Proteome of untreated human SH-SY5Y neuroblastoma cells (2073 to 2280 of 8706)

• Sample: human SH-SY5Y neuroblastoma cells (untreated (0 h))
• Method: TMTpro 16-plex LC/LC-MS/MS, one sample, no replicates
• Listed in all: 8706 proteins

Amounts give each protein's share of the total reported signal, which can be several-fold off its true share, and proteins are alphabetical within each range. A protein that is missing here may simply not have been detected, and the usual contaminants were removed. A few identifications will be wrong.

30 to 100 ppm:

| symbol | protein id | name |
| --- | --- | --- |
| ABCF1 | Q8NE71 | ATP-binding cassette sub-family F member 1 |
| ABI1 | Q8IZP0 | Abl interactor 1 |
| ABI1_27149782_472aa | ABI1_27149782_472aa |  |
| ABRAXAS2 | Q15018 | BRISC complex subunit Abraxas 2 |
| ACAD9 | Q9H845 | Complex I assembly factor ACAD9, mitochondrial |
| ACSL1 | P33121 | Long-chain-fatty-acid--CoA ligase 1 |
| ADD1 | P35611 | Alpha-adducin |
| AKAP1 | Q92667 | A-kinase anchor protein 1, mitochondrial |
| AKAP12 | Q02952 | A-kinase anchor protein 12 |
| ANKHD1 | Q8IWZ3 | Ankyrin repeat and KH domain-containing protein 1 |
| ANXA7 | P20073 | Annexin A7 |
| ARFGAP1 | Q8N6T3 | ADP-ribosylation factor GTPase-activating protein 1 |
| ARFGEF1 | Q9Y6D6 | Brefeldin A-inhibited guanine nucleotide-exchange protein 1 |
| ARHGAP35 | Q9NRY4 | Rho GTPase-activating protein 35 |
| ARMT1 | Q9H993 | Damage-control phosphatase ARMT1 |
| ARRB1 | P49407 | Beta-arrestin-1 |
| ASAH1 | Q13510 | Acid ceramidase |
| ATOX1 | O00244 | Copper transport protein ATOX1 |
| ATP6V0A1 | Q93050 | V-type proton ATPase 116 kDa subunit a 1 |
| AVL9 | Q8NBF6 | Late secretory pathway protein AVL9 homolog |
| B3GLCT | Q6Y288 | Beta-1,3-glucosyltransferase |
| BAZ2A | Q9UIF9 | Bromodomain adjacent to zinc finger domain protein 2A |
| BCAS2 | O75934 | Pre-mRNA-splicing factor SPF27 |
| BCL7A | Q4VC05 | B-cell CLL/lymphoma 7 protein family member A |
| BCR | P11274 | Breakpoint cluster region protein |
| BLM | P54132 | RecQ-like DNA helicase BLM |
| BOD1 | Q96IK1 | Biorientation of chromosomes in cell division protein 1 |
| BRD1 | O95696 | Bromodomain-containing protein 1 |
| CCDC71L | Q8N9Z2 | Coiled-coil domain-containing protein 71L |
| CD2BP2 | O95400 | CD2 antigen cytoplasmic tail-binding protein 2 |
| CDK2 | P24941 | Cyclin-dependent kinase 2 |
| CDK9 | P50750 | Cyclin-dependent kinase 9 |
| CDV3 | Q9UKY7 | Protein CDV3 homolog |
| CERS2 | Q96G23 | Ceramide synthase 2 |
| CFDP1 | Q9UEE9 | Craniofacial development protein 1 |
| CGN | Q9P2M7 | Cingulin |
| CHMP7 | Q8WUX9 | Charged multivesicular body protein 7 |
| CLIC1 | O00299 | Chloride intracellular channel protein 1 |
| CLPP | Q16740 | ATP-dependent Clp protease proteolytic subunit, mitochondrial |
| CNOT10 | Q9H9A5 | CCR4-NOT transcription complex subunit 10 |
| CPSF2 | Q9P2I0 | Cleavage and polyadenylation specificity factor subunit 2 |
| CRACD | Q6ZU35 | Capping protein-inhibiting regulator of actin dynamics |
| CYB5R1 | Q9UHQ9 | NADH-cytochrome b5 reductase 1 |
| DBT | P11182 | Lipoamide acyltransferase component of branched-chain alpha-keto acid dehydrogenase complex, mitochondrial |
| DCAKD | Q8WVC6 | Dephospho-CoA kinase domain-containing protein |
| DDA1 | Q9BW61 | DET1- and DDB1-associated protein 1 |
| DDX6 | P26196 | Probable ATP-dependent RNA helicase DDX6 |
| DHCR7 | Q9UBM7 | 7-dehydrocholesterol reductase |
| DHX8 | Q14562 | ATP-dependent RNA helicase DHX8 |
| DIMT1 | Q9UNQ2 | Dimethyladenosine transferase |
| DPM1 | O60762 | Dolichol-phosphate mannosyltransferase subunit 1 |
| DRG2 | P55039 | Developmentally-regulated GTP-binding protein 2 |
| EEFSEC | P57772 | Selenocysteine-specific elongation factor |
| ERC2 | O15083 | ERC protein 2 |
| EXOSC1 | Q9Y3B2 | Exosome complex component CSL4 |
| FANCD2 | Q9BXW9 | Fanconi anemia group D2 protein |
| FDPS | P14324 | Farnesyl pyrophosphate synthase |
| FLVCR1 | Q9Y5Y0 | Choline/ethanolamine transporter FLVCR1 |
| FMNL3 | Q8IVF7 | Formin-like protein 3 |
| FOXK2 | Q01167 | Forkhead box protein K2 |
| FYN | P06241 | Tyrosine-protein kinase Fyn |
| GDAP1 | Q8TB36 | Ganglioside-induced differentiation-associated protein 1 |
| GK | P32189 | Glycerol kinase |
| GK5 | Q6ZS86 | Glycerol kinase 5 |
| GNL1 | P36915 | Guanine nucleotide-binding protein-like 1 |
| GOLGA2 | Q08379 | Golgin subfamily A member 2 |
| GPD1L | Q8N335 | Glycerol-3-phosphate dehydrogenase 1-like protein |
| GPX7 | Q96SL4 | Glutathione peroxidase 7 |
| GRWD1 | Q9BQ67 | Glutamate-rich WD repeat-containing protein 1 |
| GSTM1 | P09488 | Glutathione S-transferase Mu 1 |
| GSTM4 | Q03013 | Glutathione S-transferase Mu 4 |
| HMG20A | Q9NP66 | High mobility group protein 20A |
| HSD17B7 | P56937 | 3-keto-steroid reductase/17-beta-hydroxysteroid dehydrogenase 7 |
| HSPBP1 | Q9NZL4 | Hsp70-binding protein 1 |
| HTT | P42858 | Huntingtin |
| IDE | P14735 | Insulin-degrading enzyme |
| IGF2BP2 | Q9Y6M1 | Insulin-like growth factor 2 mRNA-binding protein 2 |
| ILKAP | Q9H0C8 | Integrin-linked kinase-associated serine/threonine phosphatase 2C |
| ITPR3 | Q14573 | Inositol 1,4,5-trisphosphate-gated calcium channel ITPR3 |
| ITSN1 | Q15811 | Intersectin-1 |
| IWS1 | Q96ST2 | Protein IWS1 homolog |
| JPT2 | Q9H910 | Jupiter microtubule associated homolog 2 |
| KIAA1033 | B7ZKT9 | KIAA1033 protein |
| KIF3C | O14782 | Kinesin-like protein KIF3C |
| KIFC1 | Q9BW19 | Kinesin-like protein KIFC1 |
| LARP7 | Q4G0J3 | La-related protein 7 |
| LARS2 | Q15031 | Leucine--tRNA ligase, mitochondrial |
| LCMT1 | Q9UIC8 | Leucine carboxyl methyltransferase 1 |
| LMAN2 | Q12907 | Vesicular integral-membrane protein VIP36 |
| LMF2 | Q9BU23 | Lipase maturation factor 2 |
| LPCAT1 | Q8NF37 | Lysophosphatidylcholine acyltransferase 1 |
| LRP1 | Q07954 | Prolow-density lipoprotein receptor-related protein 1 |
| LRRC47 | Q8N1G4 | Leucine-rich repeat-containing protein 47 |
| LZTFL1 | Q9NQ48 | Leucine zipper transcription factor-like protein 1 |
| MAGI1 | Q96QZ7 | Membrane-associated guanylate kinase, WW and PDZ domain-containing protein 1 |
| MAGI3 | Q5TCQ9 | Membrane-associated guanylate kinase, WW and PDZ domain-containing protein 3 |
| MAGT1 | Q9H0U3 | Dolichyl-diphosphooligosaccharide--protein glycosyltransferase subunit MAGT1 |
| MAP1A | P78559 | Microtubule-associated protein 1A |
| MAP7D2 | Q96T17 | MAP7 domain-containing protein 2 |
| MAPK13 | O15264 | Mitogen-activated protein kinase 13 |
| MAPK8 | P45983 | Mitogen-activated protein kinase 8 |
| MAPK9 | P45984 | Mitogen-activated protein kinase 9 |
| MAPRE2 | Q15555 | Microtubule-associated protein RP/EB family member 2 |
| MAPT | P10636 | Microtubule-associated protein tau |
| MCCC2 | Q9HCC0 | Methylcrotonoyl-CoA carboxylase beta chain, mitochondrial |
| MED12 | Q93074 | Mediator of RNA polymerase II transcription subunit 12 |
| MPST | P25325 | 3-mercaptopyruvate sulfurtransferase |
| MRI1 | Q9BV20 | Methylthioribose-1-phosphate isomerase |
| MRPL1 | Q9BYD6 | Large ribosomal subunit protein uL1m |
| MRPL12 | P52815 | Large ribosomal subunit protein bL12m |
| MRPL39 | Q9NYK5 | Large ribosomal subunit protein mL39 |
| MRPL45 | Q9BRJ2 | Large ribosomal subunit protein mL45 |
| MRPS18A | Q9NVS2 | Large ribosomal subunit protein mL66 |
| MRPS6 | P82932 | Small ribosomal subunit protein bS6m |
| MRRF | Q96E11 | Ribosome-recycling factor, mitochondrial |
| MRTO4 | Q9UKD2 | mRNA turnover protein 4 homolog |
| MTCL3 | Q5TF21 | Microtubule cross-linking factor 3 |
| MTPN | P58546 | Myotrophin |
| MYCBP2 | O75592 | E3 ubiquitin-protein ligase MYCBP2 |
| NAPG | Q99747 | Gamma-soluble NSF attachment protein |
| NCAPH | Q15003 | Condensin complex subunit 2 |
| NDC80 | O14777 | Kinetochore protein NDC80 homolog |
| NHERF1 | O14745 | Na(+)/H(+) exchange regulatory cofactor NHE-RF1 |
| NIP7 | Q9Y221 | 60S ribosome subunit biogenesis protein NIP7 homolog |
| NOP53 | Q9NZM5 | Ribosome biogenesis protein NOP53 |
| NOVA1 | P51513 | RNA-binding protein Nova-1 |
| NPAT | Q14207 | Protein NPAT |
| NSMCE3 | Q96MG7 | Non-structural maintenance of chromosomes element 3 homolog |
| NUP107 | P57740 | Nuclear pore complex protein Nup107 |
| NUP160 | Q12769 | Nuclear pore complex protein Nup160 |
| NUP37 | Q8NFH4 | Nucleoporin Nup37 |
| NUP43 | Q8NFH3 | Nucleoporin Nup43 |
| NVL | O15381 | Nuclear valosin-containing protein-like |
| PAK1IP1 | Q9NWT1 | p21-activated protein kinase-interacting protein 1 |
| PAPOLA | P51003 | Poly(A) polymerase alpha |
| PBDC1 | Q9BVG4 | Protein PBDC1 |
| PCCA | P05165 | Propionyl-CoA carboxylase alpha chain, mitochondrial |
| PDCL | Q13371 | Phosducin-like protein |
| PDLIM5 | Q96HC4 | PDZ and LIM domain protein 5 |
| PGLS | O95336 | 6-phosphogluconolactonase |
| PIP4K2A | P48426 | Phosphatidylinositol 5-phosphate 4-kinase type-2 alpha |
| PML | P29590 | Protein PML |
| POLR1A | O95602 | DNA-directed RNA polymerase I subunit RPA1 |
| PPIP5K2 | O43314 | Inositol hexakisphosphate and diphosphoinositol-pentakisphosphate kinase 2 |
| PPP2R5C | Q13362 | Serine/threonine-protein phosphatase 2A 56 kDa regulatory subunit gamma isoform |
| PPWD1 | Q96BP3 | Peptidylprolyl isomerase domain and WD repeat-containing protein 1 |
| PRCC | Q92733 | Proline-rich protein PRCC |
| PRPSAP2 | O60256 | Phosphoribosyl pyrophosphate synthase-associated protein 2 |
| PRTFDC1 | Q9NRG1 | Phosphoribosyltransferase domain-containing protein 1 |
| PSMD12 | O00232 | 26S proteasome non-ATPase regulatory subunit 12 |
| PSMD4 | P55036 | 26S proteasome non-ATPase regulatory subunit 4 |
| PTPN11 | Q06124 | Tyrosine-protein phosphatase non-receptor type 11 |
| RAB5B | P61020 | Ras-related protein Rab-5B |
| RBMS1 | A0A0S2Z4B3 | RNA binding motif single stranded interacting protein 1 isoform 2 |
| RBMX2 | Q9Y388 | RNA-binding motif protein, X-linked 2 |
| RER1 | O15258 | Protein RER1 |
| REXO2 | Q9Y3B8 | Oligoribonuclease, mitochondrial |
| RIOX1 | Q9H6W3 | Ribosomal oxygenase 1 |
| RNMT | O43148 | mRNA cap guanine-N(7) methyltransferase |
| RNPS1 | Q15287 | RNA-binding protein with serine-rich domain 1 |
| RSBN1 | Q5VWQ0 | Lysine-specific demethylase 9 |
| SARM1 | Q6SZW1 | NAD(+) hydrolase SARM1 |
| SCFD1 | Q8WVM8 | Sec1 family domain-containing protein 1 |
| SEC23IP | Q9Y6Y8 | SEC23-interacting protein |
| SELENOF | O60613 | Selenoprotein F |
| SFSWAP | Q12872 | Splicing factor, suppressor of white-apricot homolog |
| SH3BGRL | O75368 | Adapter SH3BGRL |
| SLBP | Q14493 | Histone RNA hairpin-binding protein |
| SLC25A20 | O43772 | Mitochondrial carnitine/acylcarnitine carrier protein |
| SLC39A6 | Q13433 | Zinc transporter ZIP6 |
| SMARCD1 | Q96GM5 | SWI/SNF-related matrix-associated actin-dependent regulator of chromatin subfamily D member 1 |
| SMC6 | Q96SB8 | Structural maintenance of chromosomes protein 6 |
| SNRPE | P62304 | Small nuclear ribonucleoprotein E |
| SPAG9 | O60271 | C-Jun-amino-terminal kinase-interacting protein 4 |
| SPECC1 | Q5M775 | Cytospin-B |
| SPTBN4 | Q9H254 | Spectrin beta chain, non-erythrocytic 4 |
| SRP9 | P49458 | Signal recognition particle 9 kDa protein |
| ST13 | P50502 | Hsc70-interacting protein |
| STXBP4 | Q6ZWJ1 | Syntaxin-binding protein 4 |
| SUN1 | A0A146IHP0 | SUN domain-containing protein 1 |
| TAF6 | P49848 | Transcription initiation factor TFIID subunit 6 |
| TBCB | Q99426 | Tubulin-folding cofactor B |
| TIAL1 | Q01085 | Nucleolysin TIAR |
| TIGAR | Q9NQ88 | Fructose-2,6-bisphosphatase TIGAR |
| TKFC | Q3LXA3 | Triokinase/FMN cyclase |
| TLE3 | H0YKT5 | Transducin-like enhancer protein 3 |
| TM9SF2 | Q99805 | Transmembrane 9 superfamily member 2 |
| TM9SF4 | Q92544 | Transmembrane 9 superfamily member 4 |
| TMA7 | Q9Y2S6 | Translation machinery-associated protein 7 |
| TMEM33 | P57088 | Transmembrane protein 33 |
| TMF1 | P82094 | TATA element modulatory factor |
| TMOD2 | Q9NZR1 | Tropomodulin-2 |
| TMTC3 | Q6ZXV5 | Protein O-mannosyl-transferase TMTC3 |
| TOMM40 | O96008 | Mitochondrial import receptor subunit TOM40 homolog |
| TOMM5 | Q8N4H5 | Mitochondrial import receptor subunit TOM5 homolog |
| TOR1AIP2 | Q8NFQ8 | Torsin-1A-interacting protein 2 |
| TP53I3 | Q53FA7 | Quinone oxidoreductase PIG3 |
| TRAPPC8 | Q9Y2L5 | Trafficking protein particle complex subunit 8 |
| TRMT61B | Q9BVS5 | tRNA (adenine(58)-N(1))-methyltransferase, mitochondrial |
| TUBGCP2 | Q9BSJ2 | Gamma-tubulin complex component 2 |
| TUBGCP3 | Q96CW5 | Gamma-tubulin complex component 3 |
| UAP1 | Q16222 | UDP-N-acetylhexosamine pyrophosphorylase |
| UNC45A | Q9H3U1 | Protein unc-45 homolog A |
| USP39 | Q53GS9 | Ubiquitin carboxyl-terminal hydrolase 39 |
| VWA8 | A3KMH1 | von Willebrand factor A domain-containing protein 8 |
| WDR75 | Q8IWA0 | WD repeat-containing protein 75 |
| ZFHX3 | Q15911 | Zinc finger homeobox protein 3 |
| ZNF24 | P17028 | Zinc finger protein 24 |